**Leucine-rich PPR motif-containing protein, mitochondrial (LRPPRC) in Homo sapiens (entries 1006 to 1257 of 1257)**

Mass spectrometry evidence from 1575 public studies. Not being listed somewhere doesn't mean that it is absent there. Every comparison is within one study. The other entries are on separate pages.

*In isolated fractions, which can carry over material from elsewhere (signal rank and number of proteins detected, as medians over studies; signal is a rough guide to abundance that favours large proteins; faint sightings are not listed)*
- IMR-90 cells, lysosomes | #260 of 1300 (1 study)
- REH cells, nucleus | #270 of 1400 (1 study)
- KE-37 cells, centrosomes | #400 of 3000 (1 study)
- HaCaT cells, cell surface | #250 of 1100 (1 study)
- 16HBE14o- cells, microvesicles | #470 of 3800 (1 study)
- virions (Zaire ebolavirus with Homo sapiens) | #440 of 3300 (1 study)
- SK-N-BE(2)-C cells, plasma membrane | #540 of 4900 (1 study)
- lung cancer cell lines, culture medium | #520 of 4100 (1 study)
- KM12L4a cells, culture medium | #440 of 2700 (1 study)
- virions (Human betaherpesvirus 5 with Homo sapiens) | #410 of 2300 (2 studies, 340 to 480)
- HEK293F cells, cytoplasm | #660 of 5700 (1 study)
- engineered vascular tissue, soluble extract | #790 of 8100 (1 study)
- pancreatic cancer cell lines, culture medium | #480 of 2900 (2 studies, 320 to 640)
- cancer-associated fibroblasts, culture medium | #570 of 4100 (1 study)
- MIA PaCa-2 cells, cell surface | #330 of 1300 (1 study)
- fetal cortex cerebroids, soluble ECM fraction | #500 of 2800 (1 study)
- middle frontal gyrus, membranes | #390 of 1700 (1 study)
- BEAS-2B cells, nucleus | #570 of 3600 (1 study)
- Jurkat cells, extracellular vesicles | #650 of 4600 (1 study)
- engineered vascular tissue, ECM-enriched extract (guanidine) | #850 of 7800 (1 study)
- rhabdomyosarcoma cells, membranes | #660 of 4500 (1 study)
- iPSC-derived cardiac fibroblast matrix, decellularized extracellular matrix | #760 of 5700 (1 study)
- SK-N-AS cells, plasma membrane | #670 of 4400 (1 study)
- MDS-L cells, nucleus | #510 of 2400 (1 study)
- U2OS cells, chromatin | #640 of 3600 (2 studies, 430 to 850)
- liver, RIPA-insoluble fraction | #420 of 1600 (1 study)
- MDA-MB-231 cells, nucleus | #740 of 4600 (1 study)
- HF-TERT fibroblasts, cell surface (Homo sapiens with human cytomegalovirus) | #460 of 1700 (1 study)
- pancreatic cancer stem cells, culture medium | #420 of 1400 (1 study)
- bronchial epithelial cells, mucus | #700 of 4000 (1 study)
- colorectal cancer cell lines, culture medium | #740 of 4100 (1 study)
- MDA-MB-231 cells, extracellular vesicles | #500 of 1800 (1 study)
- MEG-01 cells, secretome | #590 of 2300 (1 study)
- HEK293 cells, polysome fractions 9-10 | #650 of 2900 (1 study)
- A549 cells, late endosomes (Homo sapiens with Influenza A virus) | #1000 of 7200 (1 study)
- appendix, lysosome-enriched fraction | #580 of 2100 (1 study)
- apoptotic bodies, extracellular vesicles | #600 of 2200 (1 study)
- N/TERT keratinocytes, cell surface | #680 of 2800 (1 study)
- brain microvascular endothelial cells, extracellular vesicles | #700 of 2900 (1 study)
- HEK293F cells, nucleus | #950 of 5100 (1 study)
- retina, RIPA buffer extract | #930 of 4600 (1 study)
- NB-EBC1 cells, plasma membrane | #980 of 5000 (1 study)
- RKO cells, culture medium | #650 of 2200 (1 study)
- neuroblastoma xenograft, plasma membrane | #940 of 4300 (1 study)
- brain white matter, myelin | #970 of 4600 (1 study)
- SU-DHL-5 cells, chromatin | #840 of 3400 (1 study)
- NGP cells, plasma membrane | #1100 of 5500 (1 study)
- A549 cells, early endosomes (Homo sapiens with Influenza A virus) | #1300 of 7400 (1 study)
- Kelly cells, plasma membrane | #900 of 3400 (1 study)
- liver, microsomes | #980 of 3800 (1 study)
- nasal epithelial cells, mucus | #1000 of 4000 (1 study)
- foreskin fibroblasts, nucleus | #1100 of 4500 (1 study)
- vascular smooth muscle cells, extracellular vesicles | #1000 of 3900 (1 study)
- HEK293 cells, Sarkosyl-soluble fraction | #980 of 3300 (1 study)
- retina, lysis buffer extract | #1100 of 4400 (1 study)
- SH-SY5Y cells, plasma membrane | #1200 of 4600 (1 study)
- IMR-5 cells, plasma membrane | #1200 of 4500 (1 study)
- NBL-S cells, plasma membrane | #1300 of 4800 (1 study)
- 16HBE14o- cells, microvesicles (Homo sapiens with Mycobacteroides abscessus) | #1300 of 4500 (1 study)

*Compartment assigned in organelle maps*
- mitochondrion | U2OS cells, NCI-H2009 cells, MRC-5 cells, fibroblasts, HFFF2 cells, liver, HEK293 cells, SGBS adipocytes, THP-1 cells, iPSC-CMs, CFBE41o- cells, A549 cells

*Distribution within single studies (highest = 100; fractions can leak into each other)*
- biliary tract cancer cell lines 100, soft tissue cancer cell lines 56, pleura cancer cell lines 49, ovary cancer cell lines 48, down to urinary tract cancer cells 27
- HCC2157 cells 100, HCC1599 cells 78, MDA-MB-468 cells 68, MDA-MB-453 cells 66, down to HCC1937 cells 43
- induced pluripotent stem cells 100, cortical neurons 36, neural progenitor cells 33
- ACHN cells 100, Caki-1 cells 83, Caki-2 cells 71, A-498 cells 66, down to ECRF24 cells 49
- HL-60 cells 100, SIG-M5 cells 57, PL-21 cells 54, ME-1 cells 51, down to OCI-AML2 cells 23
- KYSE-270 cells 100, SU.86.86 cells 90, TT cells 47, COR-L24 cells 31
- 2102Ep cells 100, embryonic stem cells 71, foreskin fibroblasts 39
- NUGC cells 100, MKN cells 46, HFE cells 46
- fractions of trophectoderm stem cells: nanovesicles 100, whole 63, extracellular vesicles 12
- HCT116 cells 100, U2OS cells 81, HEK293T cells 74, RPE1 cells 49
- HepG2 cells 100, PLC/PRF/5 cells 88, HuH-6 cells 75, HuH-1 cells 62, down to Huh7 cells 32
- NCI-H2030 cells 100, K562 cells 93, A431 cells 77, BLM cells 70, down to LPS141 cells 50
- AsPC-1 cells 100, SW1990 cells 88, PANC-1 cells 81, Panc 10.05 cells 80, down to MIA PaCa-2 cells 46
- HepG2 cells 100, PLC/PRF/5 cells 88, Huh-6 cells 75, HuH-1 cells 62, down to Huh7 cells 32
- PANC-1 cells 100, PANC-1 and stellate cell co-culture 80, pancreatic stellate cells 2
- PANC-1 cells 100, PANC-1 and stellate cell co-culture 88, pancreatic stellate cells 17
- A2780 cells 100, IGROV1 cells 99, OVSAHO cells 74, CaOV3 cells 71, down to SK-OV-3 cells 49
- bone marrow reticulocytes 100
- gastric tumor tissue 100, gastric tumor tissue immune cells 31, gastric tumor stroma 29
- MCF10A cells 100, MDA-MB-231 cells 52, BT-549 cells 47
- fractions of HEK293T cells: whole 100, REEP5-positive ER membrane vesicles 46, microsomes 33
- fractions of HEK293T cells: whole 100, SEC61b-positive ER membrane vesicles 59, microsomes 37
- fractions of MDA-MB-231 cells: motile vesicles 100, blebbisomes 55, large extracellular vesicles 11, small extracellular vesicles 2

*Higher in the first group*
- primary B cells isolated from human peripheral blood and cultured; EBV infection (2 days) vs uninfected: 1.5-fold (n=3)
- primary B cells isolated from human peripheral blood and cultured; EBV infection (4 days) vs uninfected: 2.1-fold (n=3)
- primary B cells isolated from human peripheral blood and cultured; EBV infection (7 days) vs uninfected: 1.9-fold (n=3)
- primary B cells isolated from human peripheral blood and cultured; EBV infection (14 days) vs uninfected: 1.6-fold (n=3)
- primary B cells isolated from human peripheral blood and cultured; EBV infection (28 days) vs uninfected: 1.6-fold (n=3)
- human bone marrow-derived mesenchymal stromal cells expanded in culture; adipogenic differentiation (14 days) vs undifferentiated: 2.1-fold (n=5)
- surgically resected breast tissue from patients with triple-negative breast cancer; triple-negative breast tumor vs matched adjacent non-tumor tissue: 1.9-fold (n=9)
- primary chronic lymphocytic leukemia B cells from peripheral blood of patients, cultured ex vivo; 96 h after BCR stimulation vs before stimulation: 1.6-fold (n=6)
- normal human dermal fibroblasts cultured in vitro; conversion into adipocyte-like cells vs non-converted fibroblasts: 1.8-fold (n=6)
- adipocytes differentiated in culture from stromal vascular fraction cells of human subcutaneous adipose tissue; rosiglitazone vs solvent control: 2-fold (n=7)
- esophageal biopsies from humans; Barrett's esophagus vs normal esophagus: 2.3-fold (n=5)
- laser-microdissected epithelial cells from human fallopian tube lesions and high-grade serous carcinoma; invasive carcinoma vs FOXJ1-negative epithelium: 1.7-fold (n=6)
- patient-derived GNS166 glioma stem cells cultured as adherent neural stem cell cultures; 5 µM FRB44 vs untreated: 1.6-fold (n=4)
- patient-derived GNS166 glioma stem cells cultured as adherent neural stem cell cultures; 5 µM FRB56 vs untreated: 1.6-fold (n=4)
- human HaCaT keratinocyte cells transduced with lentiviral shRNA; filaggrin shRNA knockdown vs scrambled shRNA control: 1.5-fold (n=4)
- human HEK293T cells; MG132 vs DMSO in cysteine-free medium: 1.9-fold (n=4)
- human HFF-1 foreskin fibroblasts; HCMV infection (72 h) vs mock, in wild-type cells: 1.7-fold (n=4)
- human HFF-1 foreskin fibroblasts; HCMV infection (72 h) vs mock, in ZAP knockout cells: 1.7-fold (n=4)
- human HMC3 microglial cells; narciclasine (24 h) vs DMSO: 1.6-fold (n=3)
- human HMC3 microglial cells; Torin2 (24 h) vs DMSO: 1.8-fold (n=3)
- human induced pluripotent stem cells 201B7 vs human dermal fibroblasts HDF1388 in culture; iPSC 201B7 vs parental dermal fibroblasts: 2.6-fold (n=3)
- infrarenal abdominal aorta tissue from human adults; aneurysm tissue without thrombus vs control aorta: 2.4-fold (n=5)
- iPSC-derived kidney organoids at day 20 of differentiation; hypoxia (1% O2, 48 h) vs normoxia at day 20: 1.5-fold (n=4)
- immortalized human KM155C25 skeletal muscle satellite cells; differentiation day 4 (96 h) vs proliferating myoblasts (day -1): 1.3-fold (n=3)
- airway cells laser-microdissected from human lung tissue sections; fibrotic honeycomb airways vs non-fibrotic control airways: 1.5-fold (n=6)
- human MCF-7 breast cancer cells FACS-sorted from 3D spheroids; co-culture with neural progenitor cells vs spheroids alone: 1.4-fold (n=4)
- human MM.1S multiple myeloma cells; E14 (1 µM, 18 h) vs DMSO: 1.5-fold (n=4)
- pancreatic cells differentiated in vitro from human embryonic stem cell line HUES8; day 59 duct-like organoids vs day 13 pancreatic progenitors: 1.3-fold (n=3)
- laser-microdissected cells from formalin-fixed prostate tissue of a patient with signet ring cell carcinoma; signet ring carcinoma cells vs non-cancerous epithelial cells: 1.6-fold (n=3)
- full-thickness skin biopsies from leg wounds of healthy older adults; 2 days after wounding vs 1 day after wounding: 1.5-fold (n=14)
- full-thickness skin biopsies from leg wounds of healthy older adults; 7 days after wounding vs 1 day after wounding: 1.4-fold (n=14)
- in vitro stimulated primary human T cells; chronic vs acute stimulation at day 8: 1.6-fold (n=3)
- culture supernatant of human THP-1 cells; TNF plus cycloheximide (4 h) vs before treatment: 1.6-fold (n=4)
- human UM-Chor1 chordoma cells expressing Cas9; TBXT-inhibiting DARPin D4 vs control DARPin E3_5, both with non-targeting sgRNA: 1.7-fold (n=3)
- human UM-Chor1 chordoma cells expressing Cas9; TBXT-inhibiting DARPin D4 vs control DARPin E3_5, both with IGFBP3 knockout: 1.6-fold (n=3)
- human WI-38 fibroblasts made senescent by etoposide treatment; RAD23B siRNA vs non-targeting control siRNA, in etoposide-induced senescent cells: 1.3-fold (n=4)
- human WI-38 fibroblasts replicatively senescent at population doubling level 68; RAD23B siRNA vs non-targeting control siRNA, in replicatively senescent cells: 1.3-fold (n=4)

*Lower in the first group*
- ascending colon biopsies from pediatric patients; Crohn's disease affected area vs control: 1.5-fold (n=32)
- ascending colon biopsies from pediatric patients; ulcerative colitis affected area vs control: 1.7-fold (n=30)
- human BT-549 breast cancer cells vs human MCF-10A breast epithelial cells; BT-549 triple-negative breast cancer cells vs non-tumorigenic MCF-10A cells: 2-fold (n=9)
- cultured human cancer cells; IMT1 (24 h) vs untreated: 2.2-fold (n=5)
- cultured human cancer cells; IMT1 (48 h) vs untreated: 3.2-fold (n=5)
- cultured human cancer cells; IMT1 (96 h) vs untreated: 4.6-fold (n=5)
- engineered cardiac microtissues from human embryonic stem cell-derived cardiomyocytes and fibroblasts; hESC-macrophage engraftment vs no macrophages, day 3: 1.7-fold (n=7)
- human cerebral organoids derived from stem cells; day 70 vs day 0 of differentiation: 2.1-fold (n=4)
- human cerebral organoids derived from stem cells; day 120 vs day 0 of differentiation: 2.3-fold (n=4)
- colon mucosa from surgical resections of humans; inflamed Crohn's disease vs non-IBD control: 1.9-fold (n=8)
- 10-week cortical organoids differentiated from human induced pluripotent stem cells vs human induced pluripotent stem cells (UCLiOO017-A-1 line); cortical organoids (IDMA medium) vs undifferentiated iPSCs: 1.7-fold (n=3)
- human DU145 prostate cancer cells; GC7 vs untreated: 2.2-fold (n=3)
- embryoid bodies differentiated from human H9 embryonic stem cells vs human H9 embryonic stem cells; embryoid body differentiation vs undifferentiated stem cells: 1.3-fold (n=3)
- embryoid bodies differentiated from human HS980 embryonic stem cells vs human HS980 embryonic stem cells; embryoid body differentiation vs undifferentiated stem cells: 1.4-fold (n=3)
- frontal cortex tissue homogenates from human donors; Alzheimer's disease (Braak 4-6) vs non-demented controls (Braak 0-3): 1.6-fold (n=30)
- frontal cortex tissue homogenates from human donors; cerebral amyloid angiopathy vs non-demented controls (Braak 0-3): 2.1-fold (n=5)
- human gingival fibroblasts cultured in vitro; HSV-1 infection 36 h vs 0 h: 1.6-fold (n=3)
- human gingival fibroblasts cultured in vitro; HSV-1 infection 48 h vs 0 h: 1.6-fold (n=3)
- human gingival fibroblasts cultured in vitro; HSV-1 infection 72 h vs 0 h: 1.5-fold (n=3)
- human HEK293 cells; COX6B1 knockout vs wild type: 1.6-fold (n=3)
- human HEK293 cells; ATP5F1B knockout vs wild type: 1.5-fold (n=3)
- human induced pluripotent stem cells undergoing hepatogenic differentiation; day 12 of HC3X differentiation vs day 0 undifferentiated: 2-fold (n=4)
- human induced pluripotent stem cells undergoing hepatogenic differentiation; day 20 of HC3X differentiation vs day 0 undifferentiated: 3-fold (n=4)
- hepatic progenitor cells (day 9 of differentiation) derived from human embryonic stem cells; HNF4A SUMO consensus motif mutant (K365R, D367A) vs wild type, at day 9: 1.8-fold (n=4)
- human HT-29 colorectal adenocarcinoma cells; 25 µM mitragynine (24 h) vs DMSO vehicle: 1.6-fold (n=5)
- human HT-29 colorectal adenocarcinoma cells; 50 µM mitragynine (24 h) vs DMSO vehicle: 1.6-fold (n=5)
- human imBMEP-A immortalized bone marrow erythroid progenitor cells; day 7 vs day 0 of differentiation: 8.2-fold (n=8)
- induced hepatocytes differentiated from human iPSCs in culture vs human induced pluripotent stem cells; induced hepatocytes vs iPSCs, both control: 2.5-fold (n=5)
- human hiPSC-derived Ngn2-induced neurons vs human hiPSCs; Ngn2-induced neurons (18 days) vs hiPSCs: 1.7-fold (n=2)
- H9 human embryonic stem cells differentiating into induced neurons by NGN2 induction; day 6 vs day 0 of neuronal differentiation: 1.6-fold (n=2)
- H9 human embryonic stem cells differentiating into induced neurons by NGN2 induction; day 8 vs day 0 of neuronal differentiation: 1.8-fold (n=2)
- H9 human embryonic stem cells differentiating into induced neurons by NGN2 induction; day 10 vs day 0 of neuronal differentiation: 1.9-fold (n=2)
- H9 human embryonic stem cells differentiating into induced neurons by NGN2 induction; day 12 vs day 0 of neuronal differentiation: 2.2-fold (n=2)
- human iPSC-derived NGN2-induced glial-free excitatory neurons (igNeurons) differentiated from iPSCs; 9 days of differentiation vs undifferentiated iPSCs: 1.8-fold (n=3)
- human iPSC-derived endothelial cells vs human induced pluripotent stem cells; iPSC-derived endothelial cells (day 21) vs undifferentiated iPSCs: 1.8-fold (n=3)
- human KOLF2.1J iPSCs differentiated into neurons in culture; day 28 of neuronal differentiation vs undifferentiated iPSCs: 1.5-fold (n=5)
- human iPSC-derived (KOLF2.1J) neurons differentiated for 21 days; HSV-1 (MOI 0.1, 5 days) vs mock infection: 1.5-fold (n=3)
- human Ff-I01 iPSCs differentiated into hepatocyte-like cells in 2D culture; day 4 of differentiation vs day 0 iPSCs: 1.3-fold (n=2)
- human Ff-I01 iPSCs differentiated into hepatocyte-like cells in 2D culture; day 7 of differentiation vs day 0 iPSCs: 1.4-fold (n=3)
- human Ff-I01 iPSCs differentiated into hepatocyte-like cells in 2D culture; day 9 of differentiation vs day 0 iPSCs: 1.5-fold (n=3)
- human Ff-I01 iPSCs differentiated into hepatocyte-like cells in 2D culture; day 11 of differentiation vs day 0 iPSCs: 1.4-fold (n=3)
- human Ff-I01 iPSCs differentiated into hepatocyte-like cells in 2D culture; day 21 of differentiation vs day 0 iPSCs: 1.6-fold (n=3)
- human K029A melanoma cells; chronic BRAF-inhibitor resistant vs parental, both DMSO-treated: 2-fold (n=3)
- NP-40-soluble proteins of human K562 cells; heat shock (0 h recovery) vs mock shock: 1.4-fold (n=3)
- NP-40-soluble proteins of human K562 cells; heat shock (2 h recovery) vs mock shock: 1.4-fold (n=3)
- NP-40-soluble proteins of human K562 cells; heat shock (3 h recovery) vs mock shock: 1.6-fold (n=3)
- lysosomes isolated by Lyso-IP from human K562 CRISPRi cells (total lysosomal extract); MYLIP knockdown vs non-targeting control: 1.4-fold (n=3)
- adjacent non-tumour kidney tissue from patients with chromophobe renal cell carcinoma; chromophobe renal cell carcinoma tumour vs adjacent healthy kidney tissue: 1.5-fold (n=10)
- human LNCaP prostate cancer cells; GC7 vs untreated: 2.2-fold (n=3)
- human LUHMES cells differentiated towards neurons in culture; day 15 of differentiation vs day 0, wild type: 2.1-fold (n=3)
- membrane proteins from human lung adenocarcinoma cell lines; CL1-5 cell line vs CL1-0 cell line: 5-fold (n=3)
- insoluble fraction of human MB135 myoblasts with inducible PABPN1 Ala16; doxycycline-induced expanded PABPN1 (Ala16) vs vehicle: 2.2-fold (n=3)
- human MCF10A cells; TGF-β1 (10 days) vs untreated: 1.4-fold (n=2)
- human MD55A3 melanoma cells; IFNγ (250 U/ml, 48 h) vs untreated: 2-fold (n=2)
- human MDA-MB-231 triple-negative breast cancer cells; TR-57 (150 nM, 48 h) vs DMSO vehicle: 1.9-fold (n=11)
- human MDA-MB-231 breast cancer cells vs human MCF-10A breast epithelial cells; MDA-MB-231 triple-negative breast cancer cells vs non-tumorigenic MCF-10A cells: 1.9-fold (n=9)
- WHO grade I meningioma tumour tissue from patients; formalin-fixed paraffin-embedded vs fresh frozen preservation: 2.7-fold (n=8)
- human MKL-1 Merkel cell carcinoma cells; TA shRNA knockdown vs wild type (10 days): 1.5-fold (n=3)
- extracellular vesicles secreted by human MOLM-14 acute myeloid leukemia cells; 100 nM crenolanib vs DMSO control: 1.8-fold (n=3)
- extracellular vesicles secreted by human MOLM-14 acute myeloid leukemia cells; 10 nM crenolanib plus 50 nM HPI-1 vs DMSO control: 1.6-fold (n=3)
- human iPSC-derived patterned motor neurons; differentiation time point 10 vs time point 1: 2.2-fold (n=2)
- neural progenitor cells differentiated from human induced pluripotent stem cells vs human induced pluripotent stem cells; neural progenitor cells vs pluripotent stem cells: 3-fold (n=6)
- iPSC-derived neural stem cells from human donors; 3D neurosphere culture vs 2D monolayer culture: 1.4-fold (n=5)
- 3D neural stem cell spheroids derived from human SBAD2 iPSCs by neural induction vs human SBAD2 induced pluripotent stem cells; day 21 neural stem cells vs day 0 iPSCs: 2.1-fold (n=5)
- hSYN1::dTomato-positive cells FACS-sorted from telencephalic organoids grown from human H9 dual reporter stem cells; day 120 vs day 40 in hSYN1::dTomato+ neurons: 1.3-fold (n=3)
- human PaTu-8902 pancreatic cancer cells; 5 uM brequinar (7 days) vs DMSO: 1.4-fold (n=3)
- human ReNcell neural stem cells differentiated into neurons; day 3 vs day 0 of neuronal induction, 2D culture: 1.4-fold (n=2)
- human ReNcell neural stem cells differentiated into neurons; day 8 vs day 0 of neuronal induction, 2D culture: 1.7-fold (n=2)
- human ReNcell neural stem cells differentiated into neurons; day 18 vs day 0 of neuronal induction, 2D culture: 1.3-fold (n=2)
- DNA-cross-linked proteins purified (PxP) from human RPE1 cells; 6 h recovery vs no recovery after 1.75 mM formaldehyde, wild type: 2.5-fold (n=3)
- DNA-cross-linked proteins purified (PxP) from human RPE1 cells; 6 h recovery vs no recovery after 1.75 mM formaldehyde, CSB knockout: 2.7-fold (n=3)
- in vitro differentiated human SGBS adipocytes; 10 µM TBBPA vs DMSO (8 days): 2-fold (n=4)
- sonicate fluid from arthroplasty components removed at revision surgery from people; periprosthetic joint infection vs non-infectious arthroplasty failure: 3.5-fold (n=24)
- human pluripotent stem cells differentiating into cerebral organoids; 4 days vs 0 min of differentiation: 1.3-fold (n=4)
- human pluripotent stem cells differentiating into cerebral organoids; 8 days vs 0 min of differentiation: 1.5-fold (n=4)
- PMA-differentiated human THP-1 macrophages vs human THP-1 cells; PMA-differentiated M0 macrophages vs undifferentiated THP-1 monocytes: 1.8-fold (n=3)
- human U1 promonocytic cells latently infected with HIV-1; DON vs untreated: 2.2-fold (n=3)
- human U1 promonocytic cells latently infected with HIV-1; DON plus prostratin vs untreated: 2.4-fold (n=3)
- human U937 promonocytic cells; DON vs untreated: 1.9-fold (n=3)
- human U937 promonocytic cells; DON plus prostratin vs untreated: 1.8-fold (n=3)
- decalcified lumbar vertebral cancellous bone from human cadavers; osteoblastic vs osteolytic prostate cancer bone metastasis: 1.4-fold (n=14)
- human WaGa Merkel cell carcinoma cells; TA shRNA knockdown vs wild type (10 days): 1.7-fold (n=3)

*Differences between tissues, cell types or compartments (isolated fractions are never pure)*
- Homo sapiens; embryonal carcinoma cells vs foreskin fibroblasts: 2.6-fold higher (n=3)
- Homo sapiens; primary adipocytes vs stromal vascular fraction: 1.6-fold higher (n=7)
- extracellular vesicles isolated by density gradient from postmortem brain tissue of individuals with Alzheimer's disease; density fraction 4 (endo-lysosomal-enriched EVs) vs fraction 1 (plasma membrane-enriched EVs): 2.2-fold lower (n=8)
- extracellular vesicles isolated by density gradient from postmortem brain tissue of individuals with Alzheimer's disease; density fraction 8 vs fraction 1: 1.8-fold higher (n=5)
- archival FFPE triple-negative breast cancer tissue, laser-microdissected cellular neighborhoods; immune-enriched vs tumor-enriched cellular neighborhood: 2.9-fold lower (n=4)
- Homo sapiens CD4+ T cells; membrane/organelle fraction vs cytosol, resting cells: 4.3-fold higher (n=3)
- cortical brain tissue of healthy adult humans; isolated cerebral vessels vs bulk cortical tissue: 2-fold higher (n=4)
- Homo sapiens; cultured fibroblasts vs cultured keratinocytes: 2.3-fold lower (n=5)
- Homo sapiens; embryonic stem cells vs foreskin fibroblasts: 1.8-fold higher (n=3)
- laser-capture microdissected formalin-fixed lung tissue from humans; epithelium overlying fibroblastic foci vs IPF alveoli: 1.6-fold higher (n=11)
- Homo sapiens; foreskin fibroblasts vs H9 embryonic stem cells: 1.7-fold lower (n=3)
- Homo sapiens; foreskin fibroblasts vs HS980 embryonic stem cells: 1.5-fold lower (n=3)
- Homo sapiens foreskin fibroblasts; nuclear vs cytoplasmic fraction, mock-infected: 2.8-fold lower (n=3)
- Homo sapiens; tumor cell regions vs cancer-associated fibroblast regions: 3.4-fold higher (n=3)
- human HEK293T cells expressing cleavable epitope-tagged REEP5; microsomes vs cell lysate: 3.1-fold lower (n=3)
- human HEK293T cells expressing cleavable epitope-tagged SEC61b; microsomes vs cell lysate: 2.8-fold lower (n=3)
- Homo sapiens; hepatic stellate cells vs hepatocytes: 2.1-fold lower (n=3)
- Homo sapiens; HepG2 cells vs PH5CH hepatocytes: 2.5-fold higher (n=3)
- Homo sapiens; HT-29 cells vs iPSCs: 1.3-fold higher (n=3)
- Homo sapiens; HUVECs vs iPSCs: 1.7-fold lower (n=3)
- Homo sapiens; hiPS cells vs HEK293 cells, both carrying inducible KRAB-dCas9: 1.9-fold higher (n=3)
- Homo sapiens iPSC-derived cortical neurons; neurites vs somata, wild-type ZNF804A: 1.7-fold lower (n=5)
- extracellular vesicles from conditioned medium of human Jurkat cells; 30,000 g pellet vs 10,000 g pellet: 3.1-fold lower (n=3)
- extracellular vesicles from conditioned medium of human Jurkat cells; 100,000 g pellet vs 10,000 g pellet: 20-fold lower (n=3)
- Homo sapiens; liver sinusoidal endothelial cells vs hepatocytes: 2.6-fold lower (n=3)
- Homo sapiens; low-density vs normal-density neutrophils, both from G-CSF-treated donors: 7.3-fold higher (n=6)
- Homo sapiens; low-density vs normal-density neutrophils, both after surgery: 7.6-fold higher (n=4)
- extracellular vesicles from human MDA-MB-231 breast cancer cells; MoVes vs small EVs: 53-fold higher (n=3)
- Homo sapiens; stroma vs tumor epithelium: 3.7-fold lower (n=15)
- Homo sapiens; PC3 vs 22RV1 cells, both vehicle controls in full medium: 3.3-fold higher (n=2)
- Homo sapiens; RKO cells vs iPSCs: 1.6-fold higher (n=3)
- Homo sapiens; SCC-25 cells vs HSC-6 cells: 1.5-fold lower (n=3)
- human SW480 colorectal cancer cells; large extracellular vesicles vs cell lysate: 270-fold lower (n=3)
- human SW480 colorectal cancer cells; small membrane-bound remnants vs cell lysate: 36-fold lower (n=3)
- human SW620 colorectal cancer cells; small extracellular vesicles vs cell lysate: 87-fold lower (n=3)
- human SW620 colorectal cancer cells; large extracellular vesicles vs cell lysate: 220-fold lower (n=3)
- human SW620 colorectal cancer cells; small membrane-bound remnants vs cell lysate: 26-fold lower (n=3)
- Homo sapiens trophectoderm stem cells; extracellular vesicles vs whole cell lysate: 4.8-fold lower (n=6)
- laser-microdissected formalin-fixed post-mortem human brain tissue; white matter vs cortex in control brain: 2-fold lower (n=3)

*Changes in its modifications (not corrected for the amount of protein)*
- K1326 acetylation (P42704): human HAP1 cells; HDAC3 knockout with catalytically inactive HDAC3 vs wild type: 1.4-fold higher (n=3)
- K1332 acetylation (P42704): human HAP1 cells; HDAC3 knockout with catalytically inactive HDAC3 vs wild type: 1.5-fold higher (n=3)
- K453 acetylation (P42704): human HAP1 cells; MS-275 (3 µM, 24 h) vs untreated: 1.3-fold higher (n=3)
- K453 acetylation (P42704): human HAP1 cells; HDAC3 knockout with catalytically inactive HDAC3 vs wild type: 1.5-fold higher (n=3)
- K613 acetylation (P42704): human HAP1 cells; HDAC3 knockout with catalytically inactive HDAC3 vs wild type: 1.4-fold higher (n=3)
- K941 acetylation (P42704): human HAP1 cells; MS-275 (3 µM, 24 h) vs untreated: 1.3-fold higher (n=3)
- K941 acetylation (P42704): human HAP1 cells; HDAC3 knockout with catalytically inactive HDAC3 vs wild type: 1.4-fold higher (n=3)
- S539 phosphorylation (P42704): human ML-1 cells; 10% serum (10 min) vs untreated: 2.1-fold lower (n=4)
- S54 phosphorylation (P42704): human PANC-1 pancreatic carcinoma cells; vvDD-IL2 vaccinia virus infection vs mock: 1.6-fold lower (n=4)
- S75 phosphorylation (P42704): human PANC-1 pancreatic carcinoma cells; vvDD-IL2 vaccinia virus infection vs mock: 3.5-fold higher (n=4)
- S80 phosphorylation (P42704): human hepatocellular carcinoma cells, phosphopeptide-enriched; glucagon vs vehicle: quantified only in glucagon (n=4)